== 11,12-DiHETrE ==

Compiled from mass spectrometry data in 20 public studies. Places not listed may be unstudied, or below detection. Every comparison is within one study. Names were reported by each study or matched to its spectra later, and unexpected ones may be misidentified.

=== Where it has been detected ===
  blood plasma (Homo sapiens): 9 studies
  blood serum (Mus musculus): 3 studies
  corpus luteum (Bos taurus): 1 study
  umbilical cord blood plasma (Homo sapiens): 1 study
  liver (Homo sapiens): 1 study
  blood serum (Homo sapiens): 1 study
  bronchoalveolar lavage fluid (Macaca mulatta): 1 study
  blood plasma (Macaca mulatta): 1 study
  left lung (Macaca mulatta): 1 study
  right lung (Macaca mulatta): 1 study
  trachea (Macaca mulatta): 1 study
  adipose tissue (Mus musculus): 1 study
  blood plasma (Mus musculus): 1 study
  liver (Mus musculus): 1 study
  blood plasma (Ovis aries): 1 study
  adipose tissue (Ovis aries): 1 study
  colon (Rattus norvegicus): 1 study
  blood plasma (Rattus norvegicus): 1 study

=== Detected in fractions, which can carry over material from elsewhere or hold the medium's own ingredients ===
  dermal fibroblasts, culture medium (Mus musculus): 1 study

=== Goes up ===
  wild-type cPLA2α virus vs CMV control virus, in cPLA2α knockout — culture medium of primary dermal fibroblasts from mice — 3.4x (n=3)
  knock-in mutant cPLA2α virus vs CMV control virus, in cPLA2α knockout — culture medium of primary dermal fibroblasts from mice — 3.5x (n=3)

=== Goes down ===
  EPA-FFA vs control diet — blood plasma of male F344 Pirc rats — 2.6x (n=7)
  high-dose TP-252 vs control diet — blood plasma of male F344 Pirc rats — 2.9x (n=7)
  high-dose TP-252 plus naproxen vs control diet — blood plasma of male F344 Pirc rats — 5.7x (n=7)
  EPA-FFA vs control diet — tumor-adjacent normal colon of male F344 Pirc rats — 8.8x (n=7)
  low-dose TP-252 vs control diet — tumor-adjacent normal colon of male F344 Pirc rats — 4.6x (n=7)
  high-dose TP-252 vs control diet — tumor-adjacent normal colon of male F344 Pirc rats — 4.2x (n=7)
  high-dose TP-252 plus naproxen vs control diet — tumor-adjacent normal colon of male F344 Pirc rats — 4.9x (n=7)
  tx-j Atp7b mutant (Wilson disease model) vs C3H control — liver of 16-week-old C3H mice — 1.6x (n=12)